## Slc22a13 Solute carrier family 22 member 13 in Mus musculus

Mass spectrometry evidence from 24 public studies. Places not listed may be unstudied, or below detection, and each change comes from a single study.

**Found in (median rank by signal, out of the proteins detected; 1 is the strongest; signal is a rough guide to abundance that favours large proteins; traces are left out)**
- urine | rank 510 of 1300 (2 studies, 300 to 720)
- kidney | rank 1800 of 5700 (19 studies, middle half 1500 to 2500)
- glomerulus | rank 2800 of 4200 (1 study)
- liver | rank 6300 of 11000 (1 study)

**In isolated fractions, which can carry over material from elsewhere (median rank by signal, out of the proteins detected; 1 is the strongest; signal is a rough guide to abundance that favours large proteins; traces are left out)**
- kidney, extracted fraction | rank 620 of 2300 (1 study)

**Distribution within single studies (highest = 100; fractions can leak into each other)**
- kidney 100, liver 12, brain 10
- kidney 100, liver 18, brain 14

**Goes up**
- kidney of C57BL/6J mice; 4 weeks vs 1 week of age: 4-fold (n=10)

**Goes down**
- kidney of wild-type mice; potassium-deficient diet vs normal diet: 2.6-fold (n=3)
- kidney of adult male C57BL/6 mice; sepsis-associated acute kidney injury vs sepsis without kidney injury, both 24 h after LPS: 2.2-fold (n=6)
- kidney of male mice; ischemia-reperfusion injury vs sham, both on control diet: 1.6-fold (n=3)
- kidney of male mice; ischemia-reperfusion injury vs sham, both on methionine-deprived diet: 2.3-fold (n=3)
- kidney of mice with hepatocyte-specific Uox deletion and control mice; liver-specific Uox knockout vs control: 1.9-fold (n=6)

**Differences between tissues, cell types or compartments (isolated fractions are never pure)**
- Mus musculus; kidney vs brain: 9.7-fold higher (n=2)
- Mus musculus; kidney vs brain: 6.9-fold higher (n=2)
- Mus musculus nuclear extract; kidney vs liver, ZT10: quantified only in Kidney ZT10 (n=3)
- Mus musculus; lung vs kidney: quantified only in kidney (n=3)